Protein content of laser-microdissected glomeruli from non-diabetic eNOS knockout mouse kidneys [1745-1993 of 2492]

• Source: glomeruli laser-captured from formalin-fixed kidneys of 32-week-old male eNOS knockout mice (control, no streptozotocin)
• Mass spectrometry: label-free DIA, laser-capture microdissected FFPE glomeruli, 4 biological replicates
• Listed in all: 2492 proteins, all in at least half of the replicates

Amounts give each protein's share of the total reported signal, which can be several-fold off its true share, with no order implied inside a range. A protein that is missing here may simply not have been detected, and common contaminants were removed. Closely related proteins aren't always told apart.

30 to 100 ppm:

| Gene name | Accession | Protein |
| --- | --- | --- |
| Abcf1 | Q6P542 | ATP-binding cassette sub-family F member 1 |
| Abhd11 | Q8K4F5 | sn-1-specific diacylglycerol lipase ABHD11 |
| Acad9 | Q8JZN5 | Complex I assembly factor ACAD9, mitochondrial |
| Acsf3 | Q3URE1 | Malonate--CoA ligase ACSF3, mitochondrial |
| Ada | P03958 | Adenosine deaminase |
| Add2 | Q9QYB8 | Beta-adducin |
| Add3 | Q9QYB5 | Gamma-adducin |
| Adhfe1 | Q8R0N6 | Hydroxyacid-oxoacid transhydrogenase, mitochondrial |
| Adprs | Q8CG72 | ADP-ribosylhydrolase ARH3 |
| Alcam | Q61490 | CD166 antigen |
| Aldh1a7 | O35945 | Aldehyde dehydrogenase, cytosolic 1 |
| Aloxe3 | Q9WV07 | Hydroperoxide isomerase ALOXE3 |
| Amdhd2 | Q8JZV7 | N-acetylglucosamine-6-phosphate deacetylase |
| Angptl2 | Q9R045 | Angiopoietin-related protein 2 |
| Ank3 | G5E8K5 | Ankyrin-3 |
| Aoc3 | O70423 | Amine oxidase [copper-containing] 3 |
| Ap3b1 | Q9Z1T1 | AP-3 complex subunit beta-1 |
| Appl1 | Q8K3H0 | DCC-interacting protein 13-alpha |
| Arhgap17 | Q3UIA2 | Rho GTPase-activating protein 17 |
| Arhgap28 | Q8BN58 | Rho GTPase-activating protein 28 |
| Arhgef12 | Q8R4H2 | Rho guanine nucleotide exchange factor 12 |
| Arhgef17 | Q80U35 | Rho guanine nucleotide exchange factor 17 |
| Arl1 | P61211 | ADP-ribosylation factor-like protein 1 |
| Atp2a3 | Q64518 | Sarcoplasmic/endoplasmic reticulum calcium ATPase 3 |
| Atxn2l | Q7TQH0 | Ataxin-2-like protein |
| Babam1 | Q3UI43 | BRISC and BRCA1-A complex member 1 |
| Bag6 | Q9Z1R2 | Large proline-rich protein BAG6 |
| Bles03 | Q8VD62 | UPF0696 protein C11orf68 homolog |
| C1qbp | O35658 | Complement component 1 Q subcomponent-binding protein, mitochondrial |
| Cask | O70589 | Peripheral plasma membrane protein CASK |
| Cd47 | Q61735 | Leukocyte surface antigen CD47 |
| Cd5l | Q9QWK4 | CD5 antigen-like |
| Cdc5l | Q6A068 | Cell division cycle 5-like protein |
| Cdipt | Q8VDP6 | CDP-diacylglycerol--inositol 3-phosphatidyltransferase |
| Ces1d | Q8VCT4 | Carboxylesterase 1D |
| Cfi | Q61129 | Complement factor I |
| Cisd1 | Q91WS0 | CDGSH iron-sulfur domain-containing protein 1 |
| Clpx | Q9JHS4 | ATP-dependent clpX-like chaperone, mitochondrial |
| Clybl | Q8R4N0 | Citramalyl-CoA lyase, mitochondrial |
| Cnbp | P53996 | CCHC-type zinc finger nucleic acid binding protein |
| Commd2 | Q8BXC6 | COMM domain-containing protein 2 |
| Cops5 | O35864 | COP9 signalosome complex subunit 5 |
| Cops6 | O88545 | COP9 signalosome complex subunit 6 |
| Cops8 | Q8VBV7 | COP9 signalosome complex subunit 8 |
| Cpox | P36552 | Oxygen-dependent coproporphyrinogen-III oxidase, mitochondrial |
| Cr1l | Q64735 | Complement component receptor 1-like protein |
| Csde1 | Q91W50 | Cold shock domain-containing protein E1 |
| Csnk1d/Csnk1e | Q9DC28 | Casein kinase I isoform delta |
| Csnk2a1 | Q60737 | Casein kinase II subunit alpha |
| Cyp2e1 | Q05421 | Cytochrome P450 2E1 |
| Cyrib | Q921M7 | CYFIP-related Rac1 interactor B |
| Daam2 | Q80U19 | Disheveled-associated activator of morphogenesis 2 |
| Dctn3 | Q9Z0Y1 | Dynactin subunit 3 |
| Ddi2 | A2ADY9 | Protein DDI1 homolog 2 |
| Dek | Q7TNV0 | Protein DEK |
| Dhrs1 | Q99L04 | Dehydrogenase/reductase SDR family member 1 |
| Dmgdh | Q9DBT9 | Dimethylglycine dehydrogenase, mitochondrial |
| Dmtn | Q9WV69 | Dematin |
| Dnajc3 | Q91YW3 | DnaJ homolog subfamily C member 3 |
| Dpm1 | O70152 | Dolichol-phosphate mannosyltransferase subunit 1 |
| Dtnb/Dtna | O70585 | Dystrobrevin beta |
| Echdc3 | Q9D7J9 | Enoyl-CoA hydratase domain-containing protein 3, mitochondrial |
| Edf1 | Q9JMG1 | Endothelial differentiation-related factor 1 |
| Eea1 | Q8BL66 | Early endosome antigen 1 |
| Efemp1 | Q8BPB5 | EGF-containing fibulin-like extracellular matrix protein 1 |
| egg | spP00698Hen | lysozyme 19-147 |
| Eif1 | P48024 | Eukaryotic translation initiation factor 1 |
| Eif2s2 | Q99L45 | Eukaryotic translation initiation factor 2 subunit 2 |
| Eif5 | P59325 | Eukaryotic translation initiation factor 5 |
| Emc2 | Q9CRD2 | ER membrane protein complex subunit 2 |
| Eml4 | Q3UMY5 | Echinoderm microtubule-associated protein-like 4 |
| Endod1 | Q8C522 | Endonuclease domain-containing 1 protein |
| Entpd1 | P55772 | Ectonucleoside triphosphate diphosphohydrolase 1 |
| Epb41 | P48193 | Protein 4.1 |
| Epb41l1 | Q9Z2H5 | Band 4.1-like protein 1 |
| Eps15 | P42567 | Epidermal growth factor receptor substrate 15 |
| Eps8l2 | Q99K30 | Epidermal growth factor receptor kinase substrate 8-like protein 2 |
| Erp29 | P57759 | Endoplasmic reticulum resident protein 29 |
| Ewsr1 | Q61545 | RNA-binding protein EWS |
| F13a1 | Q8BH61 | Coagulation factor XIII A chain |
| Fahd1 | Q8R0F8 | Oxaloacetate tautomerase FAHD1, mitochondrial |
| Fam98b | Q80VD1 | Protein FAM98B |
| Fasn | P19096 | Fatty acid synthase |
| Fbxo22 | Q78JE5 | F-box only protein 22 |
| Fggy | A2AJL3 | FGGY carbohydrate kinase domain-containing protein |
| Fmnl3 | Q6ZPF4 | Formin-like protein 3 |
| Fmo2 | Q8K2I3 | Dimethylaniline monooxygenase [N-oxide-forming] 2 |
| Gar1 | Q9CY66 | H/ACA ribonucleoprotein complex subunit 1 |
| Gas2 | P11862 | Growth arrest-specific protein 2 |
| Gclc | P97494 | Glutamate--cysteine ligase catalytic subunit |
| Gcn1 | E9PVA8 | Stalled ribosome sensor GCN1 |
| Gfus | P23591 | GDP-L-fucose synthase |
| Gpld1 | O70362 | Phosphatidylinositol-glycan-specific phospholipase D |
| H2-K1 | P01901 | H-2 class I histocompatibility antigen, K-B alpha chain |
| Hdhd2 | Q3UGR5 | Haloacid dehalogenase-like hydrolase domain-containing protein 2 |
| Hnrnpdl | Q9Z130 | Heterogeneous nuclear ribonucleoprotein D-like |
| Hpca | P84075 | Neuron-specific calcium-binding protein hippocalcin |
| Hsph1 | Q61699 | Heat shock protein 105 kDa |
| Il1rap | Q61730 | Interleukin-1 receptor accessory protein |
| Irf2bpl | Q8K3X4 | Probable E3 ubiquitin-protein ligase IRF2BPL |
| Irgm1 | Q60766 | Immunity-related GTPase family M protein 1 |
| Jchain | P01592 | Immunoglobulin J chain |
| Kars1 | Q99MN1 | Lysine--tRNA ligase |
| Kgd4 | Q9CQX8 | Alpha-ketoglutarate dehydrogenase component 4 |
| Klkb1 | P26262 | Plasma kallikrein |
| Krt7 | Q9DCV7 | Keratin, type II cytoskeletal 7 |
| Lama4 | P97927 | Laminin subunit alpha-4 |
| Lars1 | Q8BMJ2 | Leucine--tRNA ligase, cytoplasmic |
| Lgals2 | Q9CQW5 | Galectin-2 |
| Llgl2 | Q3TJ91 | LLGL scribble cell polarity complex component 2 |
| Lnpep | Q8C129 | Leucyl-cystinyl aminopeptidase |
| Lpcat3 | Q91V01 | Lysophospholipid acyltransferase 5 |
| Lrba | Q9ESE1 | Lipopolysaccharide-responsive and beige-like anchor protein |
| Lrch1 | P62046 | Leucine-rich repeat and calponin homology domain-containing protein 1 |
| Lrrc47 | Q505F5 | Leucine-rich repeat-containing protein 47 |
| Man2a1 | P27046 | Alpha-mannosidase 2 |
| Map1s | Q8C052 | Microtubule-associated protein 1S |
| Mep1a | P28825 | Meprin A subunit alpha |
| Mgst3 | Q9CPU4 | Glutathione S-transferase 3, mitochondrial |
| Mlycd | Q99J39 | Malonyl-CoA decarboxylase, mitochondrial |
| Mmrn2 | A6H6E2 | Multimerin-2 |
| Mrc2 | Q64449 | C-type mannose receptor 2 |
| Mrpl12 | Q9DB15 | Large ribosomal subunit protein bL12m |
| Mrpl17 | Q9D8P4 | Large ribosomal subunit protein bL17m |
| Mrpl37 | Q921S7 | Large ribosomal subunit protein mL37 |
| Mtdh | Q80WJ7 | Protein LYRIC |
| Mtss1 | Q8R1S4 | Protein MTSS 1 |
| Mybbp1a | Q7TPV4 | Myb-binding protein 1A |
| Nadk2 | Q8C5H8 | NAD kinase 2, mitochondrial |
| Naga | Q9QWR8 | Alpha-N-acetylgalactosaminidase |
| Napg | Q9CWZ7 | Gamma-soluble NSF attachment protein |
| Nat8f7/Nat8f3 | E0CYR6 | N-acetyltransferase family 8 member 7 |
| Ncam1 | P13595 | Neural cell adhesion molecule 1 |
| Ndrg2 | Q9QYG0 | Protein NDRG2 |
| Ndufb1 | P0DN34 | NADH dehydrogenase [ubiquinone] 1 beta subcomplex subunit 1 |
| Nectin2 | P32507 | Nectin-2 |
| Nedd4 | P46935 | E3 ubiquitin-protein ligase NEDD4 |
| Nmt1 | O70310 | Glycylpeptide N-tetradecanoyltransferase 1 |
| Nolc1 | E9Q5C9 | Nucleolar and coiled-body phosphoprotein 1 |
| Nqo2 | Q9JI75 | Ribosyldihydronicotinamide dehydrogenase [quinone] |
| Numb | Q9QZS3 | Protein numb homolog |
| Paip1 | Q8VE62 | Polyadenylate-binding protein-interacting protein 1 |
| Pals2 | Q9JLB0 | Protein PALS2 |
| Pcna | P17918 | Proliferating cell nuclear antigen |
| Pcnp | Q6P8I4 | PEST proteolytic signal-containing nuclear protein |
| Pdap1 | Q3UHX2 | 28 kDa heat- and acid-stable phosphoprotein |
| Pdcd5 | P56812 | Programmed cell death protein 5 |
| Pdcl3 | Q8BVF2 | Phosducin-like protein 3 |
| Pdk2 | Q9JK42 | [Pyruvate dehydrogenase (acetyl-transferring)] kinase isozyme 2, mitochondrial |
| Pdk3 | Q922H2 | [Pyruvate dehydrogenase (acetyl-transferring)] kinase isozyme 3, mitochondrial |
| Pef1 | Q8BFY6 | Peflin |
| Pfdn6 | Q03958 | Prefoldin subunit 6 |
| Pggt1b | Q8BUY9 | Geranylgeranyl transferase type-1 subunit beta |
| Pgm3 | Q9CYR6 | Phosphoacetylglucosamine mutase |
| Pin1 | Q9QUR7 | Peptidyl-prolyl cis-trans isomerase NIMA-interacting 1 |
| Plaa | P27612 | Phospholipase A-2-activating protein |
| Plbd2 | Q3TCN2 | Putative phospholipase B-like 2 |
| Plekha2 | Q9ERS5 | Pleckstrin homology domain-containing family A member 2 |
| Pls1 | Q3V0K9 | Plastin-1 |
| Poldip2 | Q91VA6 | Polymerase delta-interacting protein 2 |
| Ppil1 | Q9D0W5 | Peptidyl-prolyl cis-trans isomerase-like 1 |
| Ppm1a | P49443 | Protein phosphatase 1A |
| Ppm1f | Q8CGA0 | Protein phosphatase 1F |
| Ppm1g | Q61074 | Protein phosphatase 1G |
| Ppp1r18 | Q8BQ30 | Phostensin |
| Ppp2r2a | Q6P1F6 | Serine/threonine-protein phosphatase 2A 55 kDa regulatory subunit B alpha isoform |
| Prpf8 | Q99PV0 | Pre-mRNA-processing-splicing factor 8 |
| Prps1 | Q9D7G0 | Ribose-phosphate pyrophosphokinase 1 |
| Prxl2a | Q9CYH2 | Peroxiredoxin-like 2A |
| Psmd12 | Q9D8W5 | 26S proteasome non-ATPase regulatory subunit 12 |
| Psmd6 | Q99JI4 | 26S proteasome non-ATPase regulatory subunit 6 |
| Ptpra | P18052 | Receptor-type tyrosine-protein phosphatase alpha |
| Puf60 | Q3UEB3 | Poly(U)-binding-splicing factor PUF60 |
| Rab12 | P35283 | Ras-related protein Rab-12 |
| Ralb | Q9JIW9 | Ras-related protein Ral-B |
| Rbm25 | B2RY56 | RNA-binding protein 25 |
| Rer1 | Q9CQU3 | Protein RER1 |
| Rufy3 | Q9D394 | Protein RUFY3 |
| Sars1 | P26638 | Serine--tRNA ligase, cytoplasmic |
| Scarb2 | O35114 | Lysosome membrane protein 2 |
| Scly | Q9JLI6 | Selenocysteine lyase |
| Sdr9c7 | Q8K3P0 | Short-chain dehydrogenase/reductase family 9C member 7 |
| Sec23b | Q9D662 | Protein transport protein Sec23B |
| Sephs1 | Q8BH69 | Selenide, water dikinase 1 |
| Serpinb13 | Q8CDC0 | Serpin B13 |
| Sf3a3 | Q9D554 | Splicing factor 3A subunit 3 |
| Shank3 | Q4ACU6 | SH3 and multiple ankyrin repeat domains protein 3 |
| Sirt2 | Q8VDQ8 | NAD-dependent protein deacetylase sirtuin-2 |
| Slain2 | Q8CI08 | SLAIN motif-containing protein 2 |
| Slc3a1 | Q91WV7 | Amino acid transporter heavy chain SLC3A1 |
| Slc67a1 | Q78KK3 | Solute carrier family 22 member 18 |
| Slmap | Q3URD3 | Sarcolemmal membrane-associated protein |
| Smap2 | Q7TN29 | Stromal membrane-associated protein 2 |
| Sncg | Q9Z0F7 | Gamma-synuclein |
| Snrnp200 | Q6P4T2 | U5 small nuclear ribonucleoprotein 200 kDa helicase |
| Snw1 | Q9CSN1 | SNW domain-containing protein 1 |
| Snx1 | Q9WV80 | Sorting nexin-1 |
| Snx5 | Q9D8U8 | Sorting nexin-5 |
| Sp100 | O35892 | Nuclear autoantigen Sp-100 |
| Srprb | P47758 | Signal recognition particle receptor subunit beta |
| Srrm2 | Q8BTI8 | Serine/arginine repetitive matrix protein 2 |
| Srrt | Q99MR6 | Serrate RNA effector molecule homolog |
| Stard10 | Q9JMD3 | START domain-containing protein 10 |
| Stat3 | P42227 | Signal transducer and activator of transcription 3 |
| Stmn1 | P54227 | Stathmin |
| Stx4 | P70452 | Syntaxin-4 |
| Sult1c2 | Q9D939 | Sulfotransferase 1C2 |
| Tax1bp3 | Q9DBG9 | Tax1-binding protein 3 |
| Thrap3 | Q569Z6 | Thyroid hormone receptor-associated protein 3 |
| Timm50 | Q9D880 | Mitochondrial import inner membrane translocase subunit TIM50 |
| Timm8b | P62077 | Mitochondrial import inner membrane translocase subunit Tim8 B |
| Tmed2 | Q9R0Q3 | Transmembrane emp24 domain-containing protein 2 |
| Tmx3 | Q8BXZ1 | Protein disulfide-isomerase TMX3 |
| Tomm5 | B1AXP6 | Mitochondrial import receptor subunit TOM5 homolog |
| Tomm70 | Q9CZW5 | Mitochondrial import receptor subunit TOM70 |
| Top1 | Q04750 | DNA topoisomerase 1 |
| Tor1aip1 | Q921T2 | Torsin-1A-interacting protein 1 |
| Tpr | F6ZDS4 | Nucleoprotein TPR |
| Tsc22d1 | P62500 | TSC22 domain family protein 1 |
| Txndc5 | Q91W90 | Thioredoxin domain-containing protein 5 |
| Ubap2l | Q80X50 | Ubiquitin-associated protein 2-like |
| Ube2k | P61087 | Ubiquitin-conjugating enzyme E2 K |
| Uqcrh | P99028 | Cytochrome b-c1 complex subunit 6, mitochondrial |
| Usp7 | Q6A4J8 | Ubiquitin carboxyl-terminal hydrolase 7 |
| Vwf | Q8CIZ8 | von Willebrand factor |
| Xpo1 | Q6P5F9 | Exportin-1 |
| Yars1 | Q91WQ3 | Tyrosine--tRNA ligase, cytoplasmic |

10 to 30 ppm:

| Gene name | Accession | Protein name |
| --- | --- | --- |
| Aebp1 | Q640N1 | Adipocyte enhancer-binding protein 1 |
| Arhgef7 | Q9ES28 | Rho guanine nucleotide exchange factor 7 |
| Ca12 | Q8CI85 | Carbonic anhydrase 12 |
| Clip1 | Q922J3 | CAP-Gly domain-containing linker protein 1 |
| Cygb | Q9CX80 | Cytoglobin |
| Dhrs11 | Q3U0B3 | Dehydrogenase/reductase SDR family member 11 |
| Eftud2 | O08810 | 116 kDa U5 small nuclear ribonucleoprotein component |
| Emd | O08579 | Emerin |
| Gstk1 | Q9DCM2 | Glutathione S-transferase kappa 1 |
| Hm13 | Q9D8V0 | Signal peptide peptidase |
| Hnrnpll | Q921F4 | Heterogeneous nuclear ribonucleoprotein L-like |
| Hspa4l | P48722 | Heat shock 70 kDa protein 4L |
| Lama2 | Q60675 | Laminin subunit alpha-2 |
| Lrrc1 | Q80VQ1 | Leucine-rich repeat-containing protein 1 |
| Marcks | P26645 | Myristoylated alanine-rich C-kinase substrate |
| Ndufab1 | Q9CR21 | Acyl carrier protein, mitochondrial |
| Pip4k2c | Q91XU3 | Phosphatidylinositol 5-phosphate 4-kinase type-2 gamma |
| Psmb8 | P28063 | Proteasome subunit beta type-8 |
| Ptma | P26350 | Prothymosin alpha |
| Urod | P70697 | Uroporphyrinogen decarboxylase |
| Usp9x | P70398 | Ubiquitin carboxyl-terminal hydrolase 9X |
| Vti1b | O88384 | Vesicle transport through interaction with t-SNAREs homolog 1B |